== coq7, 3-demethoxyubiquinol 3-hydroxylase, Bordetella pertussis [Q7VUE5] ==

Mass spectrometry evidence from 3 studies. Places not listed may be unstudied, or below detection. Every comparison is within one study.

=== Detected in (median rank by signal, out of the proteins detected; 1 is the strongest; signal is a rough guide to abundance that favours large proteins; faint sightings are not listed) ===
- cultured cells; rank 1000 of 1900 (2 studies, 620 to 1500)

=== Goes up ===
- Bordetella pertussis Tohama I cultured in Steiner-Scholte medium; iron-depleted vs iron-replete medium, wild type: 3.1x (n=4)
- Bordetella pertussis Tohama I cultured in Steiner-Scholte medium; iron-depleted vs iron-replete medium, hfq mutant: quantified only in hfq mutant iron-depleted (n=4)